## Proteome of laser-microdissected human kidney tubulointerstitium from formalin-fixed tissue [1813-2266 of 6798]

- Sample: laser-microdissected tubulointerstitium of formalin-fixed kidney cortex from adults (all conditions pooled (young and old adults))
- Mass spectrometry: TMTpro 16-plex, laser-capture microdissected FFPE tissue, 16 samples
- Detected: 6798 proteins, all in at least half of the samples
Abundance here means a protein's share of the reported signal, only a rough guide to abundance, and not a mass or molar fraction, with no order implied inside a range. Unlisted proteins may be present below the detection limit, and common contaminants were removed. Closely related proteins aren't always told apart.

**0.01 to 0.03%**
- A1CF APOBEC1 complementation factor [Q9NQ94]
- ABCA8 ABC-type organic anion transporter ABCA8 [O94911]
- ABCF3 ATP-binding cassette sub-family F member 3 [Q9NUQ8]
- ABHD11 sn-1-specific diacylglycerol lipase ABHD11 [Q8NFV4]
- ABHD16A Phosphatidylserine lipase ABHD16A [O95870]
- ACMSD 2-amino-3-carboxymuconate-6-semialdehyde decarboxylase [Q8TDX5]
- ACP1 Low molecular weight phosphotyrosine protein phosphatase [P24666]
- ADPRS ADP-ribosylhydrolase ARH3 [Q9NX46]
- AGXT Alanine--glyoxylate aminotransferase [P21549]
- AHCTF1 Protein ELYS [Q8WYP5]
- ALYREF THO complex subunit 4 [Q86V81]
- AMPD2 AMP deaminase 2 [Q01433]
- ANO6 Anoctamin-6 [Q4KMQ2]
- ARF6 ADP-ribosylation factor 6 [P62330]
- ARFIP1 Arfaptin-1 [P53367]
- ARHGEF7 Rho guanine nucleotide exchange factor 7 [Q14155]
- ARL1 ADP-ribosylation factor-like protein 1 [P40616]
- ARL6IP5 PRA1 family protein 3 [O75915]
- ARPC1A Actin-related protein 2/3 complex subunit 1A [Q92747]
- ARPC3 Actin-related protein 2/3 complex subunit 3 [O15145]
- ARSA Arylsulfatase A [P15289]
- ARVCF Splicing regulator ARVCF [O00192]
- ASAP2 Arf-GAP with SH3 domain, ANK repeat and PH domain-containing protein 2 [O43150]
- ATXN10 Ataxin-10 [Q9UBB4]
- BCR Breakpoint cluster region protein [P11274]
- BCS1L Mitochondrial chaperone BCS1 [Q9Y276]
- BUB3 Mitotic checkpoint protein BUB3 [O43684]
- C1S Complement C1s subcomponent [P09871]
- C2 Complement C2 [P06681]
- C8G Complement component C8 gamma chain [P07360]
- CA12 Carbonic anhydrase 12 [O43570]
- CAMSAP3 Calmodulin-regulated spectrin-associated protein 3 [Q9P1Y5]
- CARS1 Cysteine--tRNA ligase, cytoplasmic [P49589]
- CASKIN2 Caskin-2 [Q8WXE0]
- CASR Extracellular calcium-sensing receptor [P41180]
- CCDC47 PAT complex subunit CCDC47 [Q96A33]
- CCS Copper chaperone for superoxide dismutase [O14618]
- CDC5L Cell division cycle 5-like protein [Q99459]
- CDH13 Cadherin-13 [P55290]
- CDHR5 Cadherin-related family member 5 [Q9HBB8]
- CDV3 Protein CDV3 homolog [Q9UKY7]
- CFI Complement factor I [P05156]
- CHMP4B Charged multivesicular body protein 4b [Q9H444]
- CKMT2 Creatine kinase S-type, mitochondrial [P17540]
- COL4A3 Collagen alpha-3(IV) chain [Q01955]
- COL7A1 Collagen alpha-1(VII) chain [Q02388]
- COMMD4 COMM domain-containing protein 4 [Q9H0A8]
- COPE Coatomer subunit epsilon [O14579]
- COPG2 Coatomer subunit gamma-2 [Q9UBF2]
- COQ5 2-methoxy-6-polyprenyl-1,4-benzoquinol methylase, mitochondrial [Q5HYK3]
- CORO7 Coronin-7 [P57737]
- COX6C Cytochrome c oxidase subunit 6C [P09669]
- COX7A2 Cytochrome c oxidase subunit 7A2, mitochondrial [P14406]
- COX7A2L Cytochrome c oxidase subunit 7A2-like, mitochondrial [O14548]
- CPPED1 Serine/threonine-protein phosphatase CPPED1 [Q9BRF8]
- CPS1 Carbamoyl-phosphate synthase [ammonia], mitochondrial [P31327]
- CPSF6 Cleavage and polyadenylation specificity factor subunit 6 [Q16630]
- CPVL Probable serine carboxypeptidase CPVL [Q9H3G5]
- CRIP2 Cysteine-rich protein 2 [P52943]
- CRKL Crk-like protein [P46109]
- CRYZL1 Quinone oxidoreductase-like protein 1 [O95825]
- CSNK2A1/CSNK2A3 Casein kinase II subunit alpha [P68400]
- CSTB Cystatin-B [P04080]
- CTH Cystathionine gamma-lyase [P32929]
- CTSH Pro-cathepsin H [P09668]
- CUL2 Cullin-2 [Q13617]
- CYFIP1 Cytoplasmic FMR1-interacting protein 1 [Q7L576]
- CYRIB CYFIP-related Rac1 interactor B [Q9NUQ9]
- DAG1 Dystroglycan 1 [Q14118]
- DAP3 Small ribosomal subunit protein mS29 [P51398]
- DDX6 Probable ATP-dependent RNA helicase DDX6 [P26196]
- DEK Protein DEK [P35659]
- DENND4C DENN domain-containing protein 4C [Q5VZ89]
- DENR Density-regulated protein [O43583]
- DHRS7 Dehydrogenase/reductase SDR family member 7 [Q9Y394]
- DHX29 ATP-dependent RNA helicase DHX29 [Q7Z478]
- DIP2B Disco-interacting protein 2 homolog B [Q9P265]
- DMTN Dematin [Q08495]
- DNAJA1 DnaJ homolog subfamily A member 1 [P31689]
- DOCK1 Dedicator of cytokinesis protein 1 [Q14185]
- DSG2 Desmoglein-2 [Q14126]
- DTYMK Thymidylate kinase [P23919]
- DUSP23 Dual specificity protein phosphatase 23 [Q9BVJ7]
- DUSP3 Dual specificity protein phosphatase 3 [P51452]
- DYNC1LI2 Cytoplasmic dynein 1 light intermediate chain 2 [O43237]
- DYNLRB1/DYNLRB2 Dynein light chain roadblock-type 1 [Q9NP97]
- EARS2 Nondiscriminating glutamyl-tRNA synthetase EARS2, mitochondrial [Q5JPH6]
- EDC4 Enhancer of mRNA-decapping protein 4 [Q6P2E9]
- EFEMP1 EGF-containing fibulin-like extracellular matrix protein 1 [Q12805]
- EIF2AK2 Interferon-induced, double-stranded RNA-activated protein kinase [P19525]
- ELAC2 Zinc phosphodiesterase ELAC protein 2 [Q9BQ52]
- EMC1 ER membrane protein complex subunit 1 [Q8N766]
- EPCAM Epithelial cell adhesion molecule [P16422]
- ERMP1 Endoplasmic reticulum metallopeptidase 1 [Q7Z2K6]
- EXOC3 Exocyst complex component 3 [O60645]
- EXOC4 Exocyst complex component 4 [Q96A65]
- FAM162A Protein FAM162A [Q96A26]
- FBL rRNA 2'-O-methyltransferase fibrillarin [P22087]
- FBLN2 Fibulin-2 [P98095]
- FGGY FGGY carbohydrate kinase domain-containing protein [Q96C11]
- FHIT Bis(5'-adenosyl)-triphosphatase [P49789]
- FKBP3 Peptidyl-prolyl cis-trans isomerase FKBP3 [Q00688]
- FKBP8 Peptidyl-prolyl cis-trans isomerase FKBP8 [Q14318]
- FLAD1 FAD synthase [Q8NFF5]
- FN3KRP Ketosamine-3-kinase [Q9HA64]
- FREM1 FRAS1-related extracellular matrix protein 1 [Q5H8C1]
- FTSJ3 pre-rRNA 2'-O-ribose RNA methyltransferase FTSJ3 [Q8IY81]
- FUBP3 Far upstream element-binding protein 3 [Q96I24]
- FXR1 RNA-binding protein FXR1 [P51114]
- FYCO1 FYVE and coiled-coil domain-containing protein 1 [Q9BQS8]
- G3BP1 Ras GTPase-activating protein-binding protein 1 [Q13283]
- G3BP2 Ras GTPase-activating protein-binding protein 2 [Q9UN86]
- GGCT Gamma-glutamylcyclotransferase [O75223]
- GHDC GH3 domain-containing protein [Q8N2G8]
- GMDS GDP-mannose 4,6 dehydratase [O60547]
- GMPR2 GMP reductase 2 [Q9P2T1]
- GNA11 Guanine nucleotide-binding protein subunit alpha-11 [P29992]
- GNL1 Guanine nucleotide-binding protein-like 1 [P36915]
- GPAT3 Glycerol-3-phosphate acyltransferase 3 [Q53EU6]
- GRPEL1 GrpE protein homolog 1, mitochondrial [Q9HAV7]
- GSK3A Glycogen synthase kinase-3 alpha [P49840]
- GUF1 Translation factor GUF1, mitochondrial [Q8N442]
- H6PD GDH/6PGL endoplasmic bifunctional protein [O95479]
- HDAC1 Histone deacetylase 1 [Q13547]
- HECTD3 E3 ubiquitin-protein ligase HECTD3 [Q5T447]
- HINT1 Adenosine 5'-monophosphoramidase HINT1 [P49773]
- HLA-DRB1 HLA class II histocompatibility antigen, DRB1 beta chain [P01911]
- HMOX1 Heme oxygenase 1 [P09601]
- HNMT Histamine N-methyltransferase [P50135]
- HNRNPA0 Heterogeneous nuclear ribonucleoprotein A0 [Q13151]
- HPCAL1/HPCA Hippocalcin-like protein 1 [P37235]
- HSPA12B Heat shock 70 kDa protein 12B [Q96MM6]
- IAH1 Isoamyl acetate-hydrolyzing esterase 1 homolog [Q2TAA2]
- ICAM1 Intercellular adhesion molecule 1 [P05362]
- IGFALS Insulin-like growth factor-binding protein complex acid labile subunit [P35858]
- INSR Insulin receptor [P06213]
- IPO7 Importin-7 [O95373]
- ISOC1 Isochorismatase domain-containing protein 1 [Q96CN7]
- ITGA2 Integrin alpha-2 [P17301]
- ITGB4 Integrin beta-4 [P16144]
- ITSN2 Intersectin-2 [Q9NZM3]
- JPT2 Jupiter microtubule associated homolog 2 [Q9H910]
- KCP Kielin/chordin-like protein [Q6ZWJ8]
- KIF3B Kinesin-like protein KIF3B [O15066]
- KLC1 Kinesin light chain 1 [Q07866]
- LHPP Phospholysine phosphohistidine inorganic pyrophosphate phosphatase [Q9H008]
- LNPEP Leucyl-cystinyl aminopeptidase [Q9UIQ6]
- LRRC40 Leucine-rich repeat-containing protein 40 [Q9H9A6]
- LRRC59 Leucine-rich repeat-containing protein 59 [Q96AG4]
- LTBP4 Latent-transforming growth factor beta-binding protein 4 [Q8N2S1]
- LUC7L2 Putative RNA-binding protein Luc7-like 2 [Q9Y383]
- LUZP1 Leucine zipper protein 1 [Q86V48]
- LZTFL1 Leucine zipper transcription factor-like protein 1 [Q9NQ48]
- MAN2A1 Alpha-mannosidase 2 [Q16706]
- MAN2C1 Alpha-mannosidase 2C1 [Q9NTJ4]
- MAP2K1 Dual specificity mitogen-activated protein kinase kinase 1 [Q02750]
- MCAT Malonyl-CoA-acyl carrier protein transacylase, mitochondrial [Q8IVS2]
- MESD LRP chaperone MESD [Q14696]
- MFAP4 Microfibril-associated glycoprotein 4 [P55083]
- MFGE8 Lactadherin [Q08431]
- MGST3 Glutathione S-transferase 3, mitochondrial [O14880]
- MICAL3 [F-actin]-monooxygenase MICAL3 [Q7RTP6]
- MON2 Protein MON2 homolog [Q7Z3U7]
- MPP1 55 kDa erythrocyte membrane protein [Q00013]
- MPP7 MAGUK p55 subfamily member 7 [Q5T2T1]
- MRE11 Double-strand break repair protein MRE11 [P49959]
- MRPL37 Large ribosomal subunit protein mL37 [Q9BZE1]
- MRPL39 Large ribosomal subunit protein mL39 [Q9NYK5]
- MRPL50 Large ribosomal subunit protein mL50 [Q8N5N7]
- MRPS31 Small ribosomal subunit protein mS31 [Q92665]
- MT1G Metallothionein-1G [P13640]
- MTPN Myotrophin [P58546]
- MTR Methionine synthase [Q99707]
- MTREX Exosome RNA helicase MTR4 [P42285]
- MTX2 Metaxin-2 [O75431]
- MYO15B Unconventional myosin-XVB [Q96JP2]
- MYO7A Unconventional myosin-VIIa [Q13402]
- NANS N-acetylneuraminate-9-phosphate synthase [Q9NR45]
- NCBP1 Nuclear cap-binding protein subunit 1 [Q09161]
- NCEH1 Neutral cholesterol ester hydrolase 1 [Q6PIU2]
- NDUFAB1 Acyl carrier protein, mitochondrial [O14561]
- NDUFB4 NADH dehydrogenase [ubiquinone] 1 beta subcomplex subunit 4 [O95168]
- NDUFC2/NDUFC2-KCTD14 NADH dehydrogenase [ubiquinone] 1 subunit C2 [O95298]
- NDUFS4 NADH dehydrogenase [ubiquinone] iron-sulfur protein 4, mitochondrial [O43181]
- NEK9 Serine/threonine-protein kinase Nek9 [Q8TD19]
- NFS1 Cysteine desulfurase [Q9Y697]
- NIF3L1 NIF3-like protein 1 [Q9GZT8]
- NMT1 Glycylpeptide N-tetradecanoyltransferase 1 [P30419]
- NPEPL1 Probable aminopeptidase NPEPL1 [Q8NDH3]
- NPL N-acetylneuraminate lyase [Q9BXD5]
- NT5C 5'(3')-deoxyribonucleotidase, cytosolic type [Q8TCD5]
- NUBPL Iron-sulfur cluster transfer protein NUBPL [Q8TB37]
- NUDC Nuclear migration protein nudC [Q9Y266]
- NUDT5 ADP-sugar pyrophosphatase [Q9UKK9]
- NUP107 Nuclear pore complex protein Nup107 [P57740]
- NUP153 Nuclear pore complex protein Nup153 [P49790]
- OLFML3 Olfactomedin-like protein 3 [Q9NRN5]
- OPTN Optineurin [Q96CV9]
- PABPC4 Polyadenylate-binding protein 4 [Q13310]
- PAFAH1B3 Platelet-activating factor acetylhydrolase IB subunit alpha1 [Q15102]
- PALS1 Protein PALS1 [Q8N3R9]
- PAPSS1 Bifunctional 3'-phosphoadenosine 5'-phosphosulfate synthase 1 [O43252]
- PCBD1 Pterin-4-alpha-carbinolamine dehydratase [P61457]
- PCYT1A Choline-phosphate cytidylyltransferase A [P49585]
- PDAP1 28 kDa heat- and acid-stable phosphoprotein [Q13442]
- PDCD5 Programmed cell death protein 5 [O14737]
- PDK3 [Pyruvate dehydrogenase (acetyl-transferring)] kinase isozyme 3, mitochondrial [Q15120]
- PDZD11 PDZ domain-containing protein 11 [Q5EBL8]
- PECAM1 Platelet endothelial cell adhesion molecule [P16284]
- PFN2 Profilin-2 [P35080]
- PGAM5 Serine/threonine-protein phosphatase PGAM5, mitochondrial [Q96HS1]
- PGRMC2 Membrane-associated progesterone receptor component 2 [O15173]
- PHKB Phosphorylase b kinase regulatory subunit beta [Q93100]
- PHLDB2 Pleckstrin homology-like domain family B member 2 [Q86SQ0]
- PHYHD1 Phytanoyl-CoA dioxygenase domain-containing protein 1 [Q5SRE7]
- PIP4K2C Phosphatidylinositol 5-phosphate 4-kinase type-2 gamma [Q8TBX8]
- PITHD1 PITH domain-containing protein 1 [Q9GZP4]
- PLVAP Plasmalemma vesicle-associated protein [Q9BX97]
- PNN Pinin [Q9H307]
- PON1 Serum paraoxonase/arylesterase 1 [P27169]
- PPM1F Protein phosphatase 1F [P49593]
- PPOX Protoporphyrinogen oxidase [P50336]
- PPP1R9B Neurabin-2 [Q96SB3]
- PPP2R5D Serine/threonine-protein phosphatase 2A 56 kDa regulatory subunit delta isoform [Q14738]
- PRKAG1 5'-AMP-activated protein kinase subunit gamma-1 [P54619]
- PRKG1 cGMP-dependent protein kinase 1 [Q13976]
- PRMT1 Protein arginine N-methyltransferase 1 [Q99873]
- PROM2 Prominin-2 [Q8N271]
- PRP4K Serine/threonine-protein kinase PRP4 homolog [Q13523]
- PRPF19 Pre-mRNA-processing factor 19 [Q9UMS4]
- PRPF6 Pre-mRNA-processing factor 6 [O94906]
- PRPS2 Ribose-phosphate pyrophosphokinase 2 [P11908]
- PTGDS Prostaglandin-H2 D-isomerase [P41222]
- PURB Transcriptional regulator protein Pur-beta [Q96QR8]
- RABEP1 Rab GTPase-binding effector protein 1 [Q15276]
- RABGAP1 Rab GTPase-activating protein 1 [Q9Y3P9]
- RANBP1 Ran-specific GTPase-activating protein [P43487]
- RANGAP1 Ran GTPase-activating protein 1 [P46060]
- RBBP9 Serine hydrolase RBBP9 [O75884]
- RBM12 RNA-binding protein 12 [Q9NTZ6]
- RBM4 RNA-binding protein 4 [Q9BWF3]
- RBM8A RNA-binding protein 8A [Q9Y5S9]
- RDH14 Retinol dehydrogenase 14 [Q9HBH5]
- RMDN3 Regulator of microtubule dynamics protein 3 [Q96TC7]
- RMND1 Required for meiotic nuclear division protein 1 homolog [Q9NWS8]
- RNASE2 Non-secretory ribonuclease [P10153]
- RPL18 Large ribosomal subunit protein eL18 [Q07020]
- RPL21 Large ribosomal subunit protein eL21 [P46778]
- RPL30 Large ribosomal subunit protein eL30 [P62888]
- RPL35A Large ribosomal subunit protein eL33 [P18077]
- RPL36 Large ribosomal subunit protein eL36 [Q9Y3U8]
- RPL38 Large ribosomal subunit protein eL38 [P63173]
- RPLP1 Large ribosomal subunit protein P1 [P05386]
- RPS15A Small ribosomal subunit protein uS8 [P62244]
- RPS16 Small ribosomal subunit protein uS9 [P62249]
- RPS24 Small ribosomal subunit protein eS24 [P62847]
- RRAS Ras-related protein R-Ras [P10301]
- RTKN Rhotekin [Q9BST9]
- RTN4IP1 NAD(P)H oxidoreductase RTN4IP1, mitochondrial [Q8WWV3]
- SAR1A Small COPII coat GTPase SAR1A [Q9NR31]
- SAR1B Small COPII coat GTPase SAR1B [Q9Y6B6]
- SBDS Ribosome maturation protein SBDS [Q9Y3A5]
- SCPEP1 Retinoid-inducible serine carboxypeptidase [Q9HB40]
- SCYL1 N-terminal kinase-like protein [Q96KG9]
- SDR39U1 Epimerase family protein SDR39U1 [Q9NRG7]
- SEC13 Protein SEC13 homolog [P55735]
- SEC63 Translocation protein SEC63 homolog [Q9UGP8]
- SELENOO Protein adenylyltransferase SelO, mitochondrial [Q9BVL4]
- SEPHS1 Selenide, water dikinase 1 [P49903]
- SEPSECS O-phosphoseryl-tRNA(Sec) selenium transferase [Q9HD40]
- SF3A3 Splicing factor 3A subunit 3 [Q12874]
- SFXN5 Sideroflexin-5 [Q8TD22]
- SLC12A3 Solute carrier family 12 member 3 [P55017]
- SLC22A8 Organic anion transporter 3 [Q8TCC7]
- SLC23A1 Solute carrier family 23 member 1 [Q9UHI7]
- SLC36A2 Proton-coupled amino acid transporter 2 [Q495M3]
- SLIRP SRA stem-loop-interacting RNA-binding protein, mitochondrial [Q9GZT3]
- SLMAP Sarcolemmal membrane-associated protein [Q14BN4]
- SNAP23 Synaptosomal-associated protein 23 [O00161]
- SNRPA1 U2 small nuclear ribonucleoprotein A' [P09661]
- SNX12 Sorting nexin-12 [Q9UMY4]
- SNX27 Sorting nexin-27 [Q96L92]
- SNX29 Sorting nexin-29 [Q8TEQ0]
- SPART Spartin [Q8N0X7]
- SPATA20 Spermatogenesis-associated protein 20 [Q8TB22]
- SRC Proto-oncogene tyrosine-protein kinase Src [P12931]
- SRPRB Signal recognition particle receptor subunit beta [Q9Y5M8]
- SRSF2 Serine/arginine-rich splicing factor 2 [Q01130]
- STOM Stomatin [P27105]
- STT3A Dolichyl-diphosphooligosaccharide--protein glycosyltransferase subunit STT3A [P46977]
- SUGCT Succinyl-CoA:glutarate CoA-transferase [Q9HAC7]
- SUMF2 Inactive C-alpha-formylglycine-generating enzyme 2 [Q8NBJ7]
- SUN1 SUN domain-containing protein 1 [O94901]
- SUPV3L1 ATP-dependent RNA helicase SUPV3L1, mitochondrial [Q8IYB8]
- SWAP70 Switch-associated protein 70 [Q9UH65]
- TARDBP TAR DNA-binding protein 43 [Q13148]
- TBC1D24 TBC1 domain family member 24 [Q9ULP9]
- TBC1D5 TBC1 domain family member 5 [Q92609]
- TBC1D9B TBC1 domain family member 9B [Q66K14]
- TCERG1 Transcription elongation regulator 1 [O14776]
- THOC2 THO complex subunit 2 [Q8NI27]
- TIMM10 Mitochondrial import inner membrane translocase subunit Tim10 [P62072]
- TIMM13 Mitochondrial import inner membrane translocase subunit Tim13 [Q9Y5L4]
- TMED2 Transmembrane emp24 domain-containing protein 2 [Q15363]
- TMLHE Trimethyllysine dioxygenase, mitochondrial [Q9NVH6]
- TP53BP1 TP53-binding protein 1 [Q12888]
- TPMT Thiopurine S-methyltransferase [P51580]
- TSFM Elongation factor Ts, mitochondrial [P43897]
- TSNAX Translin-associated protein X [Q99598]
- TUBAL3 Tubulin alpha chain-like 3 [A6NHL2]
- TXLNA Alpha-taxilin [P40222]
- UAP1L1 UDP-N-acetylhexosamine pyrophosphorylase-like protein 1 [Q3KQV9]
- UBA3 NEDD8-activating enzyme E1 catalytic subunit [Q8TBC4]
- UBE3A Ubiquitin-protein ligase E3A [Q05086]
- UBTF Nucleolar transcription factor 1 [P17480]
- UBXN6 UBX domain-containing protein 6 [Q9BZV1]
- USP10 Ubiquitin carboxyl-terminal hydrolase 10 [Q14694]
- VAMP3 Vesicle-associated membrane protein 3 [Q15836]
- VARS2 Valine--tRNA ligase, mitochondrial [Q5ST30]
- VBP1 Prefoldin subunit 3 [P61758]
- VDAC3 Non-selective voltage-gated ion channel VDAC3 [Q9Y277]
- VPS13A Intermembrane lipid transfer protein VPS13A [Q96RL7]
- VPS4A Vacuolar protein sorting-associated protein 4A [Q9UN37]
- WARS2 Tryptophan--tRNA ligase, mitochondrial [Q9UGM6]
- WASHC4 WASH complex subunit 4 [Q2M389]
- WDR81 WD repeat-containing protein 81 [Q562E7]
- WDR91 WD repeat-containing protein 91 [A4D1P6]
- WIPF2 WAS/WASL-interacting protein family member 2 [Q8TF74]
- XYLB Xylulose kinase [O75191]
- YARS1 Tyrosine--tRNA ligase, cytoplasmic [P54577]
- YLPM1 YLP motif-containing protein 1 [P49750]
- ZNF185 Zinc finger protein 185 [O15231]

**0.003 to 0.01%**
- ABCB8 Mitochondrial potassium channel ATP-binding subunit [Q9NUT2]
- ACTR1A Alpha-centractin [P61163]
- AGA N(4)-(beta-N-acetylglucosaminyl)-L-asparaginase [P20933]
- AIMP2 Aminoacyl tRNA synthase complex-interacting multifunctional protein 2 [Q13155]
- ALDH16A1 Aldehyde dehydrogenase family 16 member A1 [Q8IZ83]
- AP1S1 AP-1 complex subunit sigma-1A [P61966]
- ARFGAP2 ADP-ribosylation factor GTPase-activating protein 2 [Q8N6H7]
- ARHGEF17 Rho guanine nucleotide exchange factor 17 [Q96PE2]
- ATP6V1F V-type proton ATPase subunit F [Q16864]
- ATXN2 Ataxin-2 [Q99700]
- BLVRA Biliverdin reductase A [P53004]
- CAB39 Calcium-binding protein 39 [Q9Y376]
- CAPRIN1 Caprin-1 [Q14444]
- CAVIN2 Caveolae-associated protein 2 [O95810]
- CD14 Monocyte differentiation antigen CD14 [P08571]
- CHL1 Neural cell adhesion molecule L1-like protein [O00533]
- CLPP ATP-dependent Clp protease proteolytic subunit, mitochondrial [Q16740]
- COPS7A COP9 signalosome complex subunit 7a [Q9UBW8]
- DERA Deoxyribose-phosphate aldolase [Q9Y315]
- DFFA DNA fragmentation factor subunit alpha [O00273]
- DNAJC3 DnaJ homolog subfamily C member 3 [Q13217]
- DNAJC7 DnaJ homolog subfamily C member 7 [Q99615]
- DRG1 Developmentally-regulated GTP-binding protein 1 [Q9Y295]
- EFL1 Elongation factor-like GTPase 1 [Q7Z2Z2]
- EIF3G Eukaryotic translation initiation factor 3 subunit G [O75821]
- EIF3J Eukaryotic translation initiation factor 3 subunit J [O75822]
- ENPP1 Ectonucleotide pyrophosphatase/phosphodiesterase family member 1 [P22413]
- EPB41L5 Band 4.1-like protein 5 [Q9HCM4]
- F12 Coagulation factor XII [P00748]
- FBLIM1 Filamin-binding LIM protein 1 [Q8WUP2]
- FBLN5 Fibulin-5 [Q9UBX5]
- FBP2 Fructose-1,6-bisphosphatase isozyme 2 [O00757]
- GADD45GIP1 Large ribosomal subunit protein mL64 [Q8TAE8]
- GBA1 Lysosomal acid glucosylceramidase [P04062]
- GGA2 ADP-ribosylation factor-binding protein GGA2 [Q9UJY4]
- GMPPB Mannose-1-phosphate guanylyltransferase catalytic subunit beta [Q9Y5P6]
- GOLGA5 Golgin subfamily A member 5 [Q8TBA6]
- GSTZ1 Maleylacetoacetate isomerase [O43708]
- IMPA2 Inositol monophosphatase 2 [O14732]
- INPPL1 Phosphatidylinositol 3,4,5-trisphosphate 5-phosphatase 2 [O15357]
- IPO9 Importin-9 [Q96P70]
- KIF1C Kinesin-like protein KIF1C [O43896]
- KYNU Kynureninase [Q16719]
- LANCL2 LanC-like protein 2 [Q9NS86]
- LMOD1 Leiomodin-1 [P29536]
- LSS Lanosterol synthase [P48449]
- MAGOH Protein mago nashi homolog [P61326]
- MCU Calcium uniporter protein, mitochondrial [Q8NE86]
- MFF Mitochondrial fission factor [Q9GZY8]
- MRPS7 Small ribosomal subunit protein uS7m [Q9Y2R9]
- MTCH1 Mitochondrial carrier homolog 1 [Q9NZJ7]
- MTIF2 Translation initiation factor IF-2, mitochondrial [P46199]
- MTPAP Poly(A) RNA polymerase, mitochondrial [Q9NVV4]
- MTX3 Metaxin-3 [Q5HYI7]
- NDUFA3 NADH dehydrogenase [ubiquinone] 1 alpha subcomplex subunit 3 [O95167]
- NDUFB11 NADH dehydrogenase [ubiquinone] 1 beta subcomplex subunit 11, mitochondrial [Q9NX14]
- NEXN Nexilin [Q0ZGT2]
- NHLRC2 NHL repeat-containing protein 2 [Q8NBF2]
- NRP1 Neuropilin-1 [O14786]
- NT5DC1 5'-nucleotidase domain-containing protein 1 [Q5TFE4]
- NUP214 Nuclear pore complex protein Nup214 [P35658]
- NUTF2 Nuclear transport factor 2 [P61970]
- OXSM 3-oxoacyl-[acyl-carrier-protein] synthase, mitochondrial [Q9NWU1]
- P0DOX2 Immunoglobulin alpha-2 heavy chain
- PDCD4 Programmed cell death protein 4 [Q53EL6]
- PDCD6 Programmed cell death protein 6 [O75340]
- PDXP Chronophin [Q96GD0]
- PGM3 Phosphoacetylglucosamine mutase [O95394]
- PKP2 Plakophilin-2 [Q99959]
- PLGRKT Plasminogen receptor (KT) [Q9HBL7]
- PPFIA1 Liprin-alpha-1 [Q13136]
- PRDX4 Peroxiredoxin-4 [Q13162]
- PRPH Peripherin [P41219]
- PSMD4 26S proteasome non-ATPase regulatory subunit 4 [P55036]
- PTK7 Inactive tyrosine-protein kinase 7 [Q13308]
- PTPRF Receptor-type tyrosine-protein phosphatase F [P10586]
- RAB10 Ras-related protein Rab-10 [P61026]
- RAB11FIP3 Rab11 family-interacting protein 3 [O75154]
- RAB29 Ras-related protein Rab-7L1 [O14966]
- RABL6 Rab-like protein 6 [Q3YEC7]
- RALGAPB Ral GTPase-activating protein subunit beta [Q86X10]
- RANBP3 Ran-binding protein 3 [Q9H6Z4]
- RAP1GDS1 Rap1 GTPase-GDP dissociation stimulator 1 [P52306]
- REXO2 Oligoribonuclease, mitochondrial [Q9Y3B8]
- RHOA Transforming protein RhoA [P61586]
- RHOT2 Mitochondrial Rho GTPase 2 [Q8IXI1]
- RPL26 Large ribosomal subunit protein uL24 [P61254]
- RPL28 Large ribosomal subunit protein eL28 [P46779]
- RPL31 Large ribosomal subunit protein eL31 [P62899]
- RPS21 Small ribosomal subunit protein eS21 [P63220]
- SEC24B Protein transport protein Sec24B [O95487]
- SERPINF2 Alpha-2-antiplasmin [P08697]
- SF1 Splicing factor 1 [Q15637]
- SIRT3 NAD-dependent protein deacetylase sirtuin-3, mitochondrial [Q9NTG7]
- SKIC8 Superkiller complex protein 8 [Q9GZS3]
- SLC22A12 Solute carrier family 22 member 12 [Q96S37]
- SLC25A22 Mitochondrial glutamate carrier 1 [Q9H936]
- SNX30 Sorting nexin-30 [Q5VWJ9]
- SPON1 Spondin-1 [Q9HCB6]
- SPRYD4 SPRY domain-containing protein 4 [Q8WW59]
- SRP72 Signal recognition particle subunit SRP72 [O76094]
- SRSF7 Serine/arginine-rich splicing factor 7 [Q16629]
- SSRP1 FACT complex subunit SSRP1 [Q08945]
- STAG2 Cohesin subunit SA-2 [Q8N3U4]
- STRN Striatin [O43815]
- SYAP1 Synapse-associated protein 1 [Q96A49]
- TBC1D15 TBC1 domain family member 15 [Q8TC07]
- TM9SF2 Transmembrane 9 superfamily member 2 [Q99805]
- TRIM47 E3 ubiquitin-protein ligase TRIM47 [Q96LD4]
- TRIOBP TRIO and F-actin-binding protein [Q9H2D6]
- TRIP10 Cdc42-interacting protein 4 [Q15642]
- TYMP Thymidine phosphorylase [P19971]
- UBA5 Ubiquitin-like modifier-activating enzyme 5 [Q9GZZ9]
- UBE2V2 Ubiquitin-conjugating enzyme E2 variant 2 [Q15819]
- UBXN1 UBX domain-containing protein 1 [Q04323]
- UFD1 Ubiquitin recognition factor in ER-associated degradation protein 1 [Q92890]
- UFSP2 Ufm1-specific protease 2 [Q9NUQ7]
- UROD Uroporphyrinogen decarboxylase [P06132]
- VCAN Versican core protein [P13611]
- VTA1 Vacuolar protein sorting-associated protein VTA1 homolog [Q9NP79]
- WBP11 WW domain-binding protein 11 [Q9Y2W2]
- XPC DNA repair protein complementing XP-C cells [Q01831]